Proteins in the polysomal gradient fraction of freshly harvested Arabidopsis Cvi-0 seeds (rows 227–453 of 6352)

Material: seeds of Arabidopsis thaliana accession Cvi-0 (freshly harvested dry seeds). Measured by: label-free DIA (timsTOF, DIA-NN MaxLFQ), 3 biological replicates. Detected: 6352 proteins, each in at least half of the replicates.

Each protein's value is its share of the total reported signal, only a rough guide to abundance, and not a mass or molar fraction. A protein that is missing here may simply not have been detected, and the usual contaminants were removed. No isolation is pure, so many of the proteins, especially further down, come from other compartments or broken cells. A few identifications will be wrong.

| rank | gene | accession | protein | share (%) | found in |
| --- | --- | --- | --- | --- | --- |
| 227 | RPL7B | P60040 | Large ribosomal subunit protein uL30y | 0.065 | 3/3 |
| 228 | RPS28A | Q9SR73 | Small ribosomal subunit protein eS28z/eS28y | 0.064 | 3/3 |
| 229 | MTE17.12 | Q9FJ69 | Bifunctional inhibitor/lipid-transfer protein/seed storage 2S albumin superfamily protein | 0.064 | 3/3 |
| 230 | PPI1 | O23144 | Proton pump-interactor 1 | 0.064 | 3/3 |
| 231 | MS1 | O50008 | 5-methyltetrahydropteroyltriglutamate--homocysteine methyltransferase 1 | 0.064 | 3/3 |
| 232 | RGP1 | Q9SRT9 | UDP-arabinopyranose mutase 1 | 0.064 | 3/3 |
| 233 | LEA14 | O03983 | Probable desiccation-related protein LEA14 | 0.064 | 3/3 |
| 234 | VDAC2 | Q9FJX3 | Mitochondrial outer membrane protein porin 2 | 0.064 | 3/3 |
| 235 | At2g05580 | Q9SL09 | Glycine-rich protein family | 0.063 | 3/3 |
| 236 | CICDH | Q9SRZ6 | Cytosolic isocitrate dehydrogenase [NADP] | 0.063 | 3/3 |
| 237 | RPS3AA | Q9CAV0 | Small ribosomal subunit protein eS1z | 0.063 | 3/3 |
| 238 | GLN1-5 | Q8GXW5 | Glutamine synthetase cytosolic isozyme 1-5 | 0.062 | 3/3 |
| 239 | RPS10B | Q9FFS8 | Small ribosomal subunit protein eS10y | 0.062 | 3/3 |
| 240 | ATP4 | Q04613 | ATP synthase protein MI25 | 0.062 | 3/3 |
| 241 | ATPC | Q96250 | ATP synthase subunit gamma, mitochondrial | 0.062 | 3/3 |
| 242 | TKL-1 | Q8RWV0 | Transketolase-1, chloroplastic | 0.062 | 3/3 |
| 243 | PARP3 | Q9FK91 | Protein ADP-ribosyltransferase PARP3 | 0.061 | 3/3 |
| 244 | At4g31490/At4g31480 | Q9SV20 | Coatomer subunit beta-2 | 0.061 | 3/3 |
| 245 | HSP90-4/HSP90-2 | O03986 | Heat shock protein 90-4 | 0.061 | 3/3 |
| 246 | RPN3A | Q9LNU4 | 26S proteasome non-ATPase regulatory subunit 3 homolog A | 0.061 | 3/3 |
| 247 | At5g01670 | F4K9G7 | NAD(P)-linked oxidoreductase superfamily protein | 0.061 | 3/3 |
| 248 | CCT1 | P28769 | T-complex protein 1 subunit alpha | 0.06 | 3/3 |
| 249 | COX2 | P93285 | Cytochrome c oxidase subunit 2 | 0.06 | 3/3 |
| 250 | At5g26710 | O82462 | Glutamate--tRNA ligase, cytoplasmic | 0.06 | 3/3 |
| 251 | RPS28C | P34789 | Small ribosomal subunit protein eS28x | 0.06 | 3/3 |
| 252 | HSD6 | Q9LUE4 | 11-beta-hydroxysteroid dehydrogenase-like 6 | 0.059 | 3/3 |
| 253 | At4g25580 | Q8RY15 | At4g25580/M7J2_50 | 0.059 | 3/3 |
| 254 | DJ1B | Q9MAH3 | Protein DJ-1 homolog B | 0.058 | 3/3 |
| 255 | EMB1467 | Q9FGI6 | NADH dehydrogenase [ubiquinone] iron-sulfur protein 1, mitochondrial | 0.058 | 3/3 |
| 256 | RPS19B/RPS19A | Q9LF30 | Small ribosomal subunit protein eS19y | 0.058 | 3/3 |
| 257 | PYD1 | Q9LVI9 | Dihydropyrimidine dehydrogenase (NADP(+)), chloroplastic | 0.058 | 3/3 |
| 258 | At4g10320 | F4JLM5 | Isoleucine--tRNA ligase, cytoplasmic | 0.058 | 3/3 |
| 259 | PKP1 | Q9LIK0 | Plastidial pyruvate kinase 1, chloroplastic | 0.057 | 3/3 |
| 260 | RPT5B/RPT5A | O04019 | 26S proteasome regulatory subunit 6A homolog B | 0.057 | 3/3 |
| 261 | MLS | Q9LZC3 | Malate synthase | 0.057 | 3/3 |
| 262 | MJE4.15 | Q9FJS3 | Glycine-rich protein family | 0.057 | 3/3 |
| 263 | PV42B | Q8GXI9 | SNF1-related protein kinase regulatory subunit gamma-like PV42b | 0.056 | 2/3 |
| 264 | PAE7 | Q940J8 | Pectin acetylesterase 7 | 0.056 | 3/3 |
| 265 | At2g28790 | A0A1P8B068 | Pathogenesis-related thaumatin superfamily protein | 0.056 | 3/3 |
| 266 | ECP63 | Q9SKP0 | Late embryogenesis abundant protein ECP63 | 0.056 | 3/3 |
| 267 | KPNB1 | Q9FJD4 | Importin subunit beta-1 | 0.056 | 3/3 |
| 268 | RPN11 | Q9LT08 | 26S proteasome non-ATPase regulatory subunit 14 homolog | 0.056 | 3/3 |
| 269 | MLP1 | Q39132 | At1g14950/F10B6_18 | 0.056 | 3/3 |
| 270 | JAL36 | Q9LIF8 | Jacalin-related lectin 36 | 0.056 | 3/3 |
| 271 | ACT2/ACT8 | Q96292 | Actin-2 | 0.056 | 3/3 |
| 272 | At3g47520 | Q9SN86 | Malate dehydrogenase, chloroplastic | 0.055 | 3/3 |
| 273 | HMGS | P54873 | Hydroxymethylglutaryl-CoA synthase | 0.055 | 3/3 |
| 274 | RPS19A | Q9SGA6 | Small ribosomal subunit protein eS19z | 0.055 | 3/3 |
| 275 | CUAO | Q8L742 | Amine oxidase | 0.055 | 3/3 |
| 276 | TKL-2 | F4IW47 | Transketolase-2, chloroplastic | 0.055 | 3/3 |
| 277 | CRT1 | O04151 | Calreticulin-1 | 0.055 | 3/3 |
| 278 | EMB3003 | Q9C8P0 | Dihydrolipoyllysine-residue acetyltransferase component 5 of pyruvate dehydrogenase complex, chloroplastic | 0.055 | 3/3 |
| 279 | PUMP1 | O81845 | Mitochondrial uncoupling protein 1 | 0.055 | 3/3 |
| 280 | MKP11.4 | Q9FFJ0 | Endoplasmic reticulum transmembrane protein | 0.054 | 3/3 |
| 281 | RABD2B/RABD2C | Q9FPJ4 | Ras-related protein RABD2b | 0.054 | 3/3 |
| 282 | SCPL49 | P32826 | Serine carboxypeptidase-like 49 | 0.054 | 3/3 |
| 283 | RPS24A | Q9SS17 | Small ribosomal subunit protein eS24z | 0.054 | 3/3 |
| 284 | RPL28C | Q9M0E2 | Large ribosomal subunit protein eL28y | 0.054 | 3/3 |
| 285 | RACK1B/RACK1C | Q9C4Z6 | Small ribosomal subunit protein RACK1y | 0.054 | 3/3 |
| 286 | RPL38A | O22860 | Large ribosomal subunit protein eL38z/eL38y | 0.053 | 3/3 |
| 287 | HSP90-1 | P27323 | Heat shock protein 90-1 | 0.053 | 3/3 |
| 288 | MAJ23.90 | Q93VH5 | AT5g10730/MAJ23_90 | 0.053 | 3/3 |
| 289 | ENODL2 | Q9T076 | Early nodulin-like protein 2 | 0.053 | 3/3 |
| 290 | dl3740c | O23392 | HSR201-like protein | 0.052 | 3/3 |
| 291 | GSTU19 | Q9ZRW8 | Glutathione S-transferase U19 | 0.052 | 3/3 |
| 292 | ABCF1 | Q9FJH6 | ABC transporter F family member 1 | 0.052 | 3/3 |
| 293 | RPL17A | Q93VI3 | Large ribosomal subunit protein uL22z | 0.052 | 3/3 |
| 294 | CTIMC | P48491 | Triosephosphate isomerase, cytosolic | 0.052 | 3/3 |
| 295 | MSBP2 | Q9M2Z4 | Membrane steroid-binding protein 2 | 0.052 | 3/3 |
| 296 | SBTI1.1 | Q84WS0 | Subtilisin-like protease SBT1.1 | 0.051 | 3/3 |
| 297 | CCT8 | Q94K05 | T-complex protein 1 subunit theta | 0.051 | 3/3 |
| 298 | At4g36945 | F4JQJ7 | PLC-like phosphodiesterases superfamily protein | 0.051 | 3/3 |
| 299 | MT-CYB | P42792 | Cytochrome b | 0.051 | 3/3 |
| 300 | SDH1-1 | O82663 | Succinate dehydrogenase [ubiquinone] flavoprotein subunit 1, mitochondrial | 0.051 | 3/3 |
| 301 | SAHH1/SAHH2 | O23255 | Adenosylhomocysteinase 1 | 0.051 | 3/3 |
| 302 | ICL | P28297 | Isocitrate lyase | 0.051 | 3/3 |
| 303 | PPT1 | Q8RXN3 | Phosphoenolpyruvate/phosphate translocator 1, chloroplastic | 0.05 | 3/3 |
| 304 | At5g42570 | Q93XZ7 | Endoplasmic reticulum transmembrane protein | 0.05 | 3/3 |
| 305 | PAO | Q9FYC2 | Pheophorbide a oxygenase, chloroplastic | 0.05 | 3/3 |
| 306 | At1g42960 | Q9C7S3 | Inner membrane localized protein | 0.05 | 3/3 |
| 307 | RPL30B/RPL30C | Q8VZ19 | Large ribosomal subunit protein eL30y | 0.05 | 3/3 |
| 308 | CYCLASE1 | Q93V74 | Cyclase-like protein 1 | 0.05 | 3/3 |
| 309 | MPPbeta | Q42290 | Probable mitochondrial-processing peptidase subunit beta, mitochondrial | 0.049 | 3/3 |
| 310 | SBP1 | O23264 | Selenium-binding protein 1 | 0.049 | 3/3 |
| 311 | CYP18-3 | P34790 | Peptidyl-prolyl cis-trans isomerase CYP18-3 | 0.049 | 3/3 |
| 312 | At1g18270 | F4IAP5 | Ketose-bisphosphate aldolase class-II family protein | 0.049 | 3/3 |
| 313 | TAAC | Q9M024 | Thylakoid ADP,ATP carrier protein, chloroplastic | 0.048 | 3/3 |
| 314 | RPS30A | P49689 | Small ribosomal subunit protein eS30z/eS30y/eS30x | 0.048 | 3/3 |
| 315 | RPT1A | Q9SSB5 | 26S proteasome regulatory subunit 7 homolog A | 0.048 | 3/3 |
| 316 | ASD1 | Q9SG80 | Alpha-L-arabinofuranosidase 1 | 0.048 | 3/3 |
| 317 | At1g75280 | P52577 | Isoflavone reductase homolog P3 | 0.048 | 3/3 |
| 318 | RPL30C | Q9LSA3 | Large ribosomal subunit protein eL30x | 0.047 | 3/3 |
| 319 | RPL7D | Q9LHP1 | Large ribosomal subunit protein uL30w | 0.047 | 3/3 |
| 320 | At5g44310 | Q9FKV7 | Late embryogenesis abundant protein (LEA) family protein | 0.047 | 3/3 |
| 321 | ADH2 | Q96533 | Alcohol dehydrogenase class-3 | 0.047 | 3/3 |
| 322 | HSP70-10 | Q9LDZ0 | Heat shock 70 kDa protein 10, mitochondrial | 0.047 | 3/3 |
| 323 | CAS | Q9ZPY7 | Exportin-2 | 0.047 | 3/3 |
| 324 | TAT | Q9LVY1 | Tyrosine aminotransferase | 0.047 | 3/3 |
| 325 | ATNPC1-2 | F4JTN1 | Patched family protein | 0.047 | 3/3 |
| 326 | TSN1 | Q8VZG7 | Ribonuclease TUDOR 1 | 0.047 | 3/3 |
| 327 | PDIL2-1 | O22263 | Protein disulfide-isomerase like 2-1 | 0.047 | 3/3 |
| 328 | RPL28A | O82204 | Large ribosomal subunit protein eL28z | 0.046 | 3/3 |
| 329 | TSPO | O82245 | Translocator protein homolog | 0.046 | 3/3 |
| 330 | RPL26A | P51414 | Large ribosomal subunit protein uL24z | 0.046 | 3/3 |
| 331 | At1g72100 | Q9C7H3 | Late embryogenesis abundant domain-containing protein / LEA domain-containing protein | 0.046 | 3/3 |
| 332 | AGAL3 | Q8VXZ7 | Alpha-galactosidase 3 | 0.046 | 3/3 |
| 333 | SDH | Q9FJ95 | Sorbitol dehydrogenase | 0.046 | 3/3 |
| 334 | PFK2 | Q9FIK0 | ATP-dependent 6-phosphofructokinase 2 | 0.046 | 3/3 |
| 335 | RPL34A/RPL34B/RPL34C | Q42351 | Large ribosomal subunit protein eL34z | 0.046 | 3/3 |
| 336 | At2g44640 | O80503 | Expressed protein | 0.045 | 3/3 |
| 337 | PAG1 | O23715 | Proteasome subunit alpha type-3 | 0.045 | 3/3 |
| 338 | ND4 | P93313 | NADH-ubiquinone oxidoreductase chain 4 | 0.045 | 3/3 |
| 339 | TIF3B1 | Q9C5Z1 | Eukaryotic translation initiation factor 3 subunit B | 0.045 | 3/3 |
| 340 | EBM | Q75W54 | Mannosylglycoprotein endo-beta-mannosidase | 0.045 | 3/3 |
| 341 | CYP19-1 | Q38900 | Peptidyl-prolyl cis-trans isomerase CYP19-1 | 0.045 | 3/3 |
| 342 | RH15/RH56 | Q56XG6 | DEAD-box ATP-dependent RNA helicase 15 | 0.045 | 3/3 |
| 343 | At5g10160 | Q9LX13 | 3-hydroxyacyl-[acyl-carrier-protein] dehydratase | 0.045 | 3/3 |
| 344 | DIT2-1 | Q9FMF7 | Dicarboxylate transporter 2.1, chloroplastic | 0.045 | 3/3 |
| 345 | RPS7A | Q9C514 | Small ribosomal subunit protein eS7z | 0.045 | 3/3 |
| 346 | F6I1.15 | Q9FE54 | At1g16880 | 0.045 | 3/3 |
| 347 | RPP3B | Q9LVC9 | Large ribosomal subunit protein P3y | 0.045 | 3/3 |
| 348 | At4g34450 | Q0WW26 | Coatomer subunit gamma | 0.044 | 3/3 |
| 349 | At5g39410 | Q8LGI2 | Probable mitochondrial saccharopine dehydrogenase-like oxidoreductase At5g39410 | 0.044 | 3/3 |
| 350 | PRXIIB | Q9XEX2 | Peroxiredoxin-2B | 0.044 | 3/3 |
| 351 | DL4605C | F4JNE2 | Pleckstrin homology (PH) domain-containing protein | 0.044 | 3/3 |
| 352 | MLP3 | Q39133 | Major latex protein type3 | 0.044 | 3/3 |
| 353 | At3g17020 | Q9LSP5 | AT3g17020/K14A17_14 | 0.044 | 3/3 |
| 354 | RPL6A | Q9FZ76 | Large ribosomal subunit protein eL6z | 0.044 | 3/3 |
| 355 | RPS15AC/RPS15AA/RPS15AD | O80646 | Small ribosomal subunit protein uS8y | 0.044 | 3/3 |
| 356 | KETCH1 | Q93VS8 | ARM repeat superfamily protein | 0.044 | 3/3 |
| 357 | NAD9 | Q95748 | NADH dehydrogenase [ubiquinone] iron-sulfur protein 3 | 0.044 | 3/3 |
| 358 | SPDSYN1 | Q9ZUB3 | Spermidine synthase 1 | 0.044 | 3/3 |
| 359 | RPS27D | Q8L953 | Small ribosomal subunit protein eS27w | 0.044 | 3/3 |
| 360 | At3g22845 | Q9LIL4 | Transmembrane emp24 domain-containing protein p24beta3 | 0.044 | 3/3 |
| 361 | At1g57720 | Q9FVT2 | Probable elongation factor 1-gamma 2 | 0.044 | 3/3 |
| 362 | APM1 | Q8VZH2 | Aminopeptidase M1 | 0.043 | 3/3 |
| 363 | TIF3E1 | Q9C5Z3 | Eukaryotic translation initiation factor 3 subunit E | 0.043 | 3/3 |
| 364 | At1g23190 | O49299 | Probable phosphoglucomutase, cytoplasmic 1 | 0.043 | 3/3 |
| 365 | CURT1A | O04616 | Protein CURVATURE THYLAKOID 1A, chloroplastic | 0.043 | 3/3 |
| 366 | PGK3 | Q9SAJ4 | Phosphoglycerate kinase 3, cytosolic | 0.043 | 3/3 |
| 367 | RPS10C/RPS10A | Q9LTF2 | Small ribosomal subunit protein eS10x | 0.043 | 3/3 |
| 368 | RPL35C/RPL35A | Q9M3D2 | Large ribosomal subunit protein uL29x | 0.043 | 3/3 |
| 369 | EXLA1 | Q9LZT4 | Expansin-like A1 | 0.043 | 3/3 |
| 370 | DRP2B | Q9LQ55 | Dynamin-2B | 0.043 | 3/3 |
| 371 | CSP3 | Q94C69 | Cold shock domain-containing protein 3 | 0.043 | 3/3 |
| 372 | CYP89A9 | Q9SRQ1 | Cytochrome P450 89A9 | 0.043 | 3/3 |
| 373 | GLN1-3 | Q9LVI8 | Glutamine synthetase cytosolic isozyme 1-3 | 0.042 | 3/3 |
| 374 | GDH1 | Q43314 | Glutamate dehydrogenase 1 | 0.042 | 3/3 |
| 375 | NRPB3 | Q39211 | DNA-directed RNA polymerases II, IV and V subunit 3 | 0.042 | 3/3 |
| 376 | HSP17.7 | O81822 | 17.7 kDa class II heat shock protein | 0.042 | 3/3 |
| 377 | PGD3/PGD1 | Q9FFR3 | 6-phosphogluconate dehydrogenase, decarboxylating 3, chloroplastic | 0.042 | 3/3 |
| 378 | MDH2/MDH1 | P57106 | Malate dehydrogenase 2, cytoplasmic | 0.042 | 3/3 |
| 379 | At1g08170 | Q9SGE3 | Histone H2B.2 | 0.041 | 3/3 |
| 380 | HSP70-7/HSP70-6 | Q9LTX9 | Heat shock 70 kDa protein 7, chloroplastic | 0.041 | 3/3 |
| 381 | AATP2/AATP1 | P92935 | ADP,ATP carrier protein 2, chloroplastic | 0.041 | 3/3 |
| 382 | OBAP2C | Q9C7N3 | Oil body-associated protein 2C | 0.041 | 3/3 |
| 383 | FAX3 | Q9ZVH7 | Protein FATTY ACID EXPORT 3, chloroplastic | 0.04 | 3/3 |
| 384 | At1g14170 | Q9XI71 | F7A19.25 protein | 0.04 | 3/3 |
| 385 | BGLC3 | A0A1P8B9U3 | Glycosyl hydrolase family protein | 0.04 | 3/3 |
| 386 | RTNLB1 | Q9SUR3 | Reticulon-like protein B1 | 0.04 | 3/3 |
| 387 | At4g27450 | Q93V62 | AT4g27450/F27G19_50 | 0.04 | 3/3 |
| 388 | HSP17.4A | P19036 | 17.4 kDa class I heat shock protein | 0.04 | 3/3 |
| 389 | RPL27C | P51419 | Large ribosomal subunit protein eL27x | 0.04 | 3/3 |
| 390 | LTP1 | Q42589 | Non-specific lipid-transfer protein 1 | 0.04 | 3/3 |
| 391 | RAB28 | Q9LJ97 | Late embryogenesis abundant protein 31 | 0.039 | 3/3 |
| 392 | At5g14590 | Q8LPJ5 | Isocitrate dehydrogenase [NADP], chloroplastic/mitochondrial | 0.039 | 3/3 |
| 393 | RPL37AC | Q8RXU5 | Large ribosomal subunit protein eL43y | 0.039 | 3/3 |
| 394 | accD | P56765 | Acetyl-coenzyme A carboxylase carboxyl transferase subunit beta, chloroplastic | 0.039 | 3/3 |
| 395 | TWN2 | P93736 | Valine--tRNA ligase, mitochondrial 1 | 0.039 | 3/3 |
| 396 | RPL4A | Q9SF40 | Large ribosomal subunit protein uL4z | 0.039 | 3/3 |
| 397 | FIB2/FIB1 | Q94AH9 | rRNA 2'-O-methyltransferase fibrillarin 2 | 0.038 | 3/3 |
| 398 | ALDH11A3 | Q1WIQ6 | NADP-dependent glyceraldehyde-3-phosphate dehydrogenase | 0.038 | 3/3 |
| 399 | RPL36A/RPL36B | O80929 | Large ribosomal subunit protein eL36z | 0.038 | 3/3 |
| 400 | ELF5A-3 | Q9C505 | Eukaryotic translation initiation factor 5A-3 | 0.038 | 3/3 |
| 401 | TIC55 | Q9SK50 | Protein TIC 55, chloroplastic | 0.038 | 3/3 |
| 402 | ATHA2-1 | Q9SFB1 | F17A17.37 protein | 0.038 | 3/3 |
| 403 | At5g19510 | Q9SCX3 | Elongation factor 1-beta 2 | 0.038 | 3/3 |
| 404 | EIF3G1 | F4J6A1 | Eukaryotic translation initiation factor 3 subunit G | 0.038 | 3/3 |
| 405 | ENO1 | Q9C9C4 | Enolase 1, chloroplastic | 0.038 | 3/3 |
| 406 | XPO1 | Q9SMV6 | Protein EXPORTIN 1A | 0.038 | 3/3 |
| 407 | RPL22C/RPL22B | Q9FE58 | Large ribosomal subunit protein eL22y | 0.038 | 3/3 |
| 408 | RPN5B/RPN5A | Q8VWK0 | 26S proteasome non-ATPase regulatory subunit 12 homolog B | 0.038 | 3/3 |
| 409 | At1g33490 | Q9C803 | E3 ubiquitin-protein ligase | 0.038 | 3/3 |
| 410 | At1g48750 | Q94AQ3 | Bifunctional inhibitor/lipid-transfer protein/seed storage 2S albumin superfamily protein | 0.037 | 3/3 |
| 411 | At5g28840 | Q93VR3 | GDP-mannose 3,5-epimerase | 0.037 | 3/3 |
| 412 | HEXO1 | A7WM73 | Beta-hexosaminidase 1 | 0.037 | 3/3 |
| 413 | PGK1 | Q9LD57 | Phosphoglycerate kinase 1, chloroplastic | 0.037 | 3/3 |
| 414 | MDH1 | P93819 | Malate dehydrogenase 1, cytoplasmic | 0.037 | 3/3 |
| 415 | F22O6_120 | Q9SVD1 | At3g52500 | 0.037 | 3/3 |
| 416 | RTNLB13 | O64837 | Reticulon-like protein B13 | 0.037 | 3/3 |
| 417 | XYL1 | Q9S7Y7 | Alpha-xylosidase 1 | 0.037 | 3/3 |
| 418 | TRA2 | Q9LYR4 | Aldolase-type TIM barrel family protein | 0.037 | 3/3 |
| 419 | AGD2 | Q84M96 | Probable aldo-keto reductase 2 | 0.037 | 3/3 |
| 420 | CLPR3 | Q8L770 | ATP-dependent Clp protease proteolytic subunit-related protein 3, chloroplastic | 0.037 | 3/3 |
| 421 | TIF3I1 | Q38884 | Eukaryotic translation initiation factor 3 subunit I | 0.036 | 3/3 |
| 422 | RPN8A/RPN8B | O24412 | 26S proteasome non-ATPase regulatory subunit 7 homolog A | 0.036 | 3/3 |
| 423 | HSP90-7 | Q9STX5 | Endoplasmin homolog | 0.036 | 3/3 |
| 424 | VHA-H | Q9LX65 | V-type proton ATPase subunit H | 0.036 | 3/3 |
| 425 | RDL4 | Q9SUT0 | Probable cysteine protease RDL4 | 0.036 | 3/3 |
| 426 | At2g10940 | Q9SKI0 | At2g10940/F15K19.1 | 0.036 | 3/3 |
| 427 | CLPP6 | Q9SAA2 | ATP-dependent Clp protease proteolytic subunit 6, chloroplastic | 0.036 | 3/3 |
| 428 | AAC3 | O49447 | ADP,ATP carrier protein 3, mitochondrial | 0.036 | 3/3 |
| 429 | RER4 | Q94CJ5 | Protein RETICULATA-RELATED 4, chloroplastic | 0.036 | 3/3 |
| 430 | At4g03200 | F4JI63 | Catalytics | 0.036 | 3/3 |
| 431 | GSTU20 | Q8L7C9 | Glutathione S-transferase U20 | 0.036 | 3/3 |
| 432 | GRF10 | P48347 | 14-3-3-like protein GF14 epsilon | 0.036 | 3/3 |
| 433 | AER | Q39172 | NADPH-dependent oxidoreductase 2-alkenal reductase | 0.036 | 3/3 |
| 434 | ASN1 | P49078 | Asparagine synthetase [glutamine-hydrolyzing] 1 | 0.035 | 3/3 |
| 435 | KAB1 | O23016 | Probable voltage-gated potassium channel subunit beta | 0.035 | 3/3 |
| 436 | DRG3 | Q9SVA6 | Developmentally-regulated G-protein 3 | 0.035 | 3/3 |
| 437 | PAS2 | Q8VZB2 | Very-long-chain (3R)-3-hydroxyacyl-CoA dehydratase PASTICCINO 2 | 0.035 | 3/3 |
| 438 | BGLU44 | Q9LV33 | Beta-glucosidase 44 | 0.035 | 3/3 |
| 439 | ECR | Q9M2U2 | Very-long-chain enoyl-CoA reductase | 0.035 | 3/3 |
| 440 | RPS3A | Q9SIP7 | Small ribosomal subunit protein uS3z | 0.035 | 3/3 |
| 441 | JMJ30 | Q8RWR1 | Lysine-specific demethylase JMJ30 | 0.035 | 3/3 |
| 442 | RBCS-1A | P10795 | Ribulose bisphosphate carboxylase small subunit 1A, chloroplastic | 0.035 | 3/3 |
| 443 | At4g13180 | Q9SVQ9 | AT4g13180/F17N18_70 | 0.035 | 3/3 |
| 444 | TUFA | P17745 | Elongation factor Tu, chloroplastic | 0.035 | 3/3 |
| 445 | FDH1 | Q9S7E4 | Formate dehydrogenase, chloroplastic/mitochondrial | 0.035 | 3/3 |
| 446 | At1g12064 | Q1G3V1 | Transmembrane protein | 0.035 | 3/3 |
| 447 | FTSH2/FTSH8 | O80860 | ATP-dependent zinc metalloprotease FTSH 2, chloroplastic | 0.035 | 3/3 |
| 448 | CYP98A3 | O22203 | Cytochrome P450 98A3 | 0.034 | 3/3 |
| 449 | At3g11710 | Q9ZPI1 | Lysine--tRNA ligase, cytoplasmic | 0.034 | 3/3 |
| 450 | FBA3 | Q9ZU52 | Fructose-bisphosphate aldolase 3, chloroplastic | 0.034 | 3/3 |
| 451 | TMN1 | Q940G0 | Transmembrane 9 superfamily member 1 | 0.034 | 3/3 |
| 452 | At2g36885 | Q8S8F1 | Expressed protein | 0.034 | 3/3 |
| 453 | LEA46 | Q9FG31 | Late embryogenesis abundant protein 46 | 0.034 | 3/3 |